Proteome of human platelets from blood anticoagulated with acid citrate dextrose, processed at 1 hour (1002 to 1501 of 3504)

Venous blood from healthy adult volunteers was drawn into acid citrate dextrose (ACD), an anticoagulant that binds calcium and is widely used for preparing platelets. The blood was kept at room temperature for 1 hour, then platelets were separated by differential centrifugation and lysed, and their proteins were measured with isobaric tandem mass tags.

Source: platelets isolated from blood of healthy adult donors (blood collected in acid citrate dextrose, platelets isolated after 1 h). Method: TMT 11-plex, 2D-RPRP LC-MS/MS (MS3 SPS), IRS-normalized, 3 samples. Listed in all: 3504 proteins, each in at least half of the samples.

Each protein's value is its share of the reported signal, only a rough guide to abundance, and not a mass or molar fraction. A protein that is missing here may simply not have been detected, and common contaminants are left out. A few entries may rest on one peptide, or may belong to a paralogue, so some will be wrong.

- SNX6; 95 ppm
- NCAPG; 95 ppm
- SHMT2; 95 ppm
- SMTN; 95 ppm
- DNAJB11; 95 ppm
- PLCB2; 95 ppm
- TFAM; 95 ppm
- CYB5B; 95 ppm
- EIF4E; 95 ppm
- UPF1; 95 ppm
- ASMTL; 94 ppm
- LRPPRC; 93 ppm
- UFL1; 93 ppm
- COMT; 93 ppm
- ZMPSTE24; 93 ppm
- LTA4H; 93 ppm
- RPS12; 92 ppm
- LPP; 92 ppm
- RP2; 92 ppm
- PLEKHO1; 92 ppm
- PPA2; 92 ppm
- CHORDC1; 92 ppm
- PSMA7; 91 ppm
- ERP29; 91 ppm
- EIF4A2; 91 ppm
- GYS1; 90 ppm
- NEBL; 90 ppm
- NAXE; 90 ppm
- RGS10; 90 ppm
- MAP2K1; 90 ppm
- PRUNE1; 90 ppm
- EIF3J; 89 ppm
- APOE; 89 ppm
- PITPNA; 89 ppm
- PSMD6; 89 ppm
- IRAK4; 89 ppm
- CPNE3; 89 ppm
- HOOK3; 89 ppm
- SERPINH1; 89 ppm
- PFAS; 89 ppm
- COPS2; 89 ppm
- SKP1; 89 ppm
- MVP; 88 ppm
- UBE2F; 88 ppm
- RARS1; 88 ppm
- NDUFS1; 88 ppm
- SLA2; 88 ppm
- FKBP15; 88 ppm
- GSTM3; 87 ppm
- SH3GLB1; 87 ppm
- MAN2A1; 87 ppm
- PLEKHO2; 87 ppm
- PPP1CA; 87 ppm
- LRRC59; 87 ppm
- MSRA; 87 ppm
- PKN1; 87 ppm
- USP15; 86 ppm
- INPPL1; 86 ppm
- STAT6; 86 ppm
- PPCS; 86 ppm
- AKR1A1; 86 ppm
- TSG101; 86 ppm
- VIM; 86 ppm
- LMAN1; 85 ppm
- CD55; 85 ppm
- TBC1D13; 85 ppm
- KIF13B; 85 ppm
- SEMA4D; 85 ppm
- DBI; 85 ppm
- NDUFA4; 85 ppm
- PSMB2; 84 ppm
- PRKAA1; 84 ppm
- DNAJA2; 83 ppm
- ATP6V1C1; 83 ppm
- LMAN2; 83 ppm
- TRAM1; 82 ppm
- PIK3CG; 82 ppm
- MAPK14; 82 ppm
- TOLLIP; 82 ppm
- PARD3; 82 ppm
- IGF2BP2; 82 ppm
- KSR1; 82 ppm
- AIFM1; 82 ppm
- SFXN1; 81 ppm
- TPST2; 81 ppm
- AHCYL2; 81 ppm
- SFXN3; 81 ppm
- LTF; 81 ppm
- GSTM1; 81 ppm
- HPX; 81 ppm
- CARS1; 81 ppm
- FGD3; 81 ppm
- VPS29; 81 ppm
- TBC1D23; 80 ppm
- CALCOCO1; 80 ppm
- TMED8; 80 ppm
- CDK5RAP3; 80 ppm
- ARF4; 80 ppm
- CHMP5; 80 ppm
- LRRFIP2; 79 ppm
- PPP3CA; 79 ppm
- MICALL2; 79 ppm
- RAB31; 79 ppm
- LAMTOR1; 79 ppm
- AIP; 79 ppm
- EMC8; 78 ppm
- SIDT1; 78 ppm
- VPS18; 78 ppm
- GAK; 78 ppm
- SEC11A; 78 ppm
- IMPA1; 78 ppm
- PDCD10; 78 ppm
- FYN; 78 ppm
- CHKB; 77 ppm
- CRLF3; 77 ppm
- UQCRFS1; 77 ppm
- SLC25A20; 77 ppm
- RABGAP1; 77 ppm
- SRPRA; 77 ppm
- ELOB; 76 ppm
- SLC35D1; 76 ppm
- GPX7; 76 ppm
- CTPS2; 76 ppm
- MYCBP2; 76 ppm
- UQCRQ; 75 ppm
- BAG6; 75 ppm
- EIF3L; 75 ppm
- MCTS1; 75 ppm
- TREML1; 75 ppm
- NAPA; 75 ppm
- AGL; 75 ppm
- HIBCH; 74 ppm
- TBCB; 74 ppm
- SH3PXD2A; 74 ppm
- ITPKB; 74 ppm
- PTTG1IP; 74 ppm
- SIAE; 74 ppm
- ACAT2; 74 ppm
- NAE1; 74 ppm
- TUBB4B; 74 ppm
- ARHGEF2; 74 ppm
- APPL1; 74 ppm
- PRDX3; 74 ppm
- PGAM5; 74 ppm
- DAG1; 74 ppm
- HMGCL; 73 ppm
- GUCY1B1; 73 ppm
- CHID1; 73 ppm
- CPNE1; 73 ppm
- PTGIR; 73 ppm
- MCU; 73 ppm
- EIF3B; 73 ppm
- RGS19; 73 ppm
- CHMP1A; 73 ppm
- VPS25; 72 ppm
- BPNT1; 72 ppm
- ABLIM3; 72 ppm
- CHMP4A; 72 ppm
- GALNT2; 72 ppm
- PPP1R7; 72 ppm
- ACSS1; 71 ppm
- SCARF1; 71 ppm
- QSOX1; 71 ppm
- PLXNB2; 71 ppm
- WNK1; 71 ppm
- TAP1; 71 ppm
- STT3A; 71 ppm
- ELMO1; 71 ppm
- CA1; 71 ppm
- CCN2; 71 ppm
- M6PR; 71 ppm
- LCP1; 71 ppm
- LRRC47; 71 ppm
- ACOT7; 71 ppm
- SKIC3; 71 ppm
- PIK3R1; 71 ppm
- TEC; 71 ppm
- ARHGEF12; 71 ppm
- TMEM109; 71 ppm
- CASP3; 71 ppm
- HTATIP2; 70 ppm
- ITGAV; 70 ppm
- RAB37; 70 ppm
- SRI; 70 ppm
- ACOT9; 70 ppm
- STRN; 70 ppm
- PSMC2; 70 ppm
- EIF2B1; 69 ppm
- TIMP1; 69 ppm
- GBF1; 69 ppm
- ANXA4; 69 ppm
- GLRX3; 69 ppm
- ATP5MG; 69 ppm
- STK38; 68 ppm
- MAP1A; 68 ppm
- CSNK2B; 68 ppm
- TBC1D15; 68 ppm
- ARPC1A; 68 ppm
- SCAMP2; 68 ppm
- PIK3CB; 68 ppm
- TPP1; 68 ppm
- LYPLAL1; 68 ppm
- DNAJB1; 68 ppm
- PTPRC; 68 ppm
- ARF1; 68 ppm
- TEX2; 67 ppm
- SGTA; 67 ppm
- IDH3B; 67 ppm
- ARFGAP2; 67 ppm
- ITIH2; 67 ppm
- UBE2K; 67 ppm
- EEA1; 67 ppm
- PSMB1; 67 ppm
- ACAT1; 67 ppm
- TTC27; 67 ppm
- ADK; 66 ppm
- AHCYL1; 66 ppm
- TEX264; 66 ppm
- PF4V1; 66 ppm
- DNAJA1; 66 ppm
- DLGAP4; 66 ppm
- EIF5B; 66 ppm
- CHMP2B; 66 ppm
- ST6GAL1; 66 ppm
- UBAP2L; 66 ppm
- REPS1; 65 ppm
- HARS1; 65 ppm
- GOLGB1; 65 ppm
- IGHG2; 65 ppm
- FSTL1; 65 ppm
- STAT1; 65 ppm
- STK39; 65 ppm
- COPS5; 65 ppm
- NMT1; 65 ppm
- LZIC; 65 ppm
- EPHX2; 65 ppm
- RAB35; 64 ppm
- CD99L2; 64 ppm
- TRIP10; 64 ppm
- ORAI1; 64 ppm
- PTBP1; 64 ppm
- SMS; 64 ppm
- TTC7B; 64 ppm
- PPIH; 64 ppm
- IARS2; 64 ppm
- LSM2; 64 ppm
- PLXNB3; 63 ppm
- FGFR1OP2; 63 ppm
- PPM1F; 63 ppm
- MPC2; 63 ppm
- SERPINA3; 63 ppm
- SMAP2; 63 ppm
- EXOC5; 62 ppm
- EIF3E; 62 ppm
- SURF4; 62 ppm
- GORASP2; 62 ppm
- MARVELD1; 62 ppm
- C11orf54; 62 ppm
- FAHD2A; 62 ppm
- UFD1; 62 ppm
- CPPED1; 62 ppm
- UBR1; 61 ppm
- OSBPL8; 61 ppm
- PSMB3; 61 ppm
- AIF1; 61 ppm
- PMVK; 61 ppm
- DGKG; 61 ppm
- GPS1; 61 ppm
- RAP2B; 61 ppm
- ALDH9A1; 61 ppm
- AGK; 61 ppm
- GNB5; 61 ppm
- VPS28; 61 ppm
- SDHB; 61 ppm
- EXOC8; 60 ppm
- AFAP1; 60 ppm
- MYO5B; 60 ppm
- MTHFS; 60 ppm
- ANKS1A; 60 ppm
- SMAP1; 60 ppm
- ARMH3; 60 ppm
- PIP4P2; 60 ppm
- SSBP1; 60 ppm
- VARS1; 60 ppm
- MPV17; 60 ppm
- EXOC3; 60 ppm
- CNPY3; 60 ppm
- TAP2; 60 ppm
- TM9SF3; 60 ppm
- CUL2; 59 ppm
- CTSW; 59 ppm
- ERC1; 59 ppm
- HABP2; 59 ppm
- JAK2; 59 ppm
- PPP1R3E; 59 ppm
- COX4I1; 59 ppm
- STAMBP; 59 ppm
- CD63; 59 ppm
- ADSS2; 59 ppm
- PRPS2; 59 ppm
- MINK1; 59 ppm
- SEC23IP; 59 ppm
- FAM177A1; 59 ppm
- GNB4; 59 ppm
- SPAG9; 59 ppm
- JAK3; 59 ppm
- TANGO2; 59 ppm
- TFG; 58 ppm
- CTSD; 58 ppm
- SLC25A6; 58 ppm
- SH3GLB2; 58 ppm
- PSMA5; 58 ppm
- CRYZ; 58 ppm
- PSMD14; 58 ppm
- TACC1; 58 ppm
- ACAP2; 57 ppm
- MBP; 57 ppm
- AFM; 57 ppm
- UBA3; 57 ppm
- FCN3; 57 ppm
- TTC1; 57 ppm
- UBA5; 57 ppm
- BID; 57 ppm
- F2; 57 ppm
- ACOT8; 57 ppm
- AGFG1; 57 ppm
- ABHD11; 57 ppm
- FKBP8; 57 ppm
- GFPT1; 57 ppm
- ASPH; 56 ppm
- GALK1; 56 ppm
- IRAG2; 56 ppm
- NDUFS2; 56 ppm
- SLC4A2; 56 ppm
- RIN3; 56 ppm
- SEC24C; 56 ppm
- ACSL5; 56 ppm
- PSMB4; 56 ppm
- PGM2L1; 56 ppm
- TRAPPC9; 56 ppm
- FHL3; 56 ppm
- GLG1; 56 ppm
- CLASP1; 56 ppm
- DHRS7B; 55 ppm
- PPM1B; 55 ppm
- S100A6; 55 ppm
- CLCC1; 55 ppm
- DOCK7; 55 ppm
- TMEM43; 55 ppm
- MAP4K5; 55 ppm
- GIPC3; 55 ppm
- PRKAG1; 55 ppm
- EEF1D; 54 ppm
- LARS1; 54 ppm
- LDLRAP1; 54 ppm
- PLEKHF2; 54 ppm
- LAMB1; 54 ppm
- RAB4A; 54 ppm
- GATM; 54 ppm
- BZW1; 54 ppm
- NGLY1; 54 ppm
- MAP1S; 54 ppm
- SLC37A1; 54 ppm
- AGAP2; 54 ppm
- ATP13A1; 54 ppm
- SCFD1; 54 ppm
- TMEM40; 53 ppm
- ABCF1; 53 ppm
- MTCH2; 53 ppm
- AFG3L2; 53 ppm
- PEAR1; 53 ppm
- CHMP1B; 53 ppm
- PPP6R3; 53 ppm
- LAMP1; 53 ppm
- IL18; 52 ppm
- SPN; 52 ppm
- PSMC5; 52 ppm
- TAPBP; 52 ppm
- HBS1L; 52 ppm
- FUT8; 52 ppm
- STRN4; 52 ppm
- NDUFS3; 52 ppm
- CLTB; 52 ppm
- FKBP1A; 52 ppm
- A1BG; 52 ppm
- LOXL3; 52 ppm
- RPS6KA3; 52 ppm
- AHSG; 52 ppm
- SHMT1; 51 ppm
- IPO9; 51 ppm
- PEPD; 51 ppm
- METAP2; 51 ppm
- FABP5; 51 ppm
- USP24; 51 ppm
- PPME1; 51 ppm
- TXNL1; 51 ppm
- FDPS; 51 ppm
- PLXDC2; 51 ppm
- HDLBP; 51 ppm
- BLVRB; 51 ppm
- PSMD4; 51 ppm
- EFNB1; 51 ppm
- STK26; 51 ppm
- TLN2; 51 ppm
- VAT1; 51 ppm
- MAP3K7; 50 ppm
- MTAP; 50 ppm
- GALM; 50 ppm
- CYBC1; 50 ppm
- ATP1B3; 50 ppm
- DCTN4; 50 ppm
- MINDY1; 50 ppm
- SEC16A; 50 ppm
- NQO2; 50 ppm
- EPB41L3; 50 ppm
- LRRC8D; 50 ppm
- DLG1; 50 ppm
- TIPRL; 49 ppm
- GCLM; 49 ppm
- PFDN2; 49 ppm
- GET3; 49 ppm
- HECTD3; 49 ppm
- RNASEL; 49 ppm
- ARHGEF1; 49 ppm
- EIF4H; 49 ppm
- OPHN1; 49 ppm
- UFC1; 49 ppm
- SLC27A4; 49 ppm
- ATL1; 49 ppm
- SCCPDH; 49 ppm
- TMX3; 49 ppm
- TNPO3; 49 ppm
- MBNL1; 49 ppm
- ATP6V1H; 49 ppm
- MAPKAPK3; 49 ppm
- RUVBL2; 49 ppm
- DPY19L1; 49 ppm
- CRYL1; 48 ppm
- ATAD1; 48 ppm
- NIT2; 48 ppm
- DPYD; 48 ppm
- PRTFDC1; 48 ppm
- PPP5C; 48 ppm
- HDHD3; 48 ppm
- SMAD2; 48 ppm
- SH3KBP1; 48 ppm
- NUDT3; 48 ppm
- TUBA1C; 48 ppm
- SERBP1; 48 ppm
- PRKAR2A; 48 ppm
- HLA-E; 48 ppm
- LCMT1; 47 ppm
- BASP1; 47 ppm
- UBE2H; 47 ppm
- FGD4; 47 ppm
- KCNAB2; 47 ppm
- IGHG4; 46 ppm
- MT-CO2; 46 ppm
- ALDH5A1; 46 ppm
- SERPING1; 46 ppm
- VPS11; 46 ppm
- WDR37; 46 ppm
- EXOC2; 46 ppm
- LAMTOR3; 46 ppm
- COPS3; 46 ppm
- DNPEP; 46 ppm
- YKT6; 46 ppm
- PURB; 46 ppm
- CD40; 45 ppm
- REPS2; 45 ppm
- FAF1; 45 ppm
- COPS8; 45 ppm
- AKT1; 45 ppm
- ARHGAP17; 45 ppm
- RAB6A; 45 ppm
- FHIP2A; 45 ppm
- C5; 45 ppm
- IDE; 44 ppm
- S100A9; 44 ppm
- PTRH2; 44 ppm
- RALA; 44 ppm
- SUMO2; 44 ppm
- LYPLA1; 44 ppm
- VKORC1; 44 ppm
- ACSL3; 44 ppm
- MTM1; 44 ppm
- PGRMC1; 44 ppm
- BICD2; 43 ppm
- CRAT; 43 ppm
- C7orf25; 43 ppm
- RAB38; 43 ppm
- IKBKB; 43 ppm
- ALDH1A1; 43 ppm
- ANP32B; 43 ppm
- RGCC; 43 ppm
- MPRIP; 43 ppm
- SLC9A1; 43 ppm
- ISOC1; 43 ppm
- CTBP1; 43 ppm
- ITGA5; 42 ppm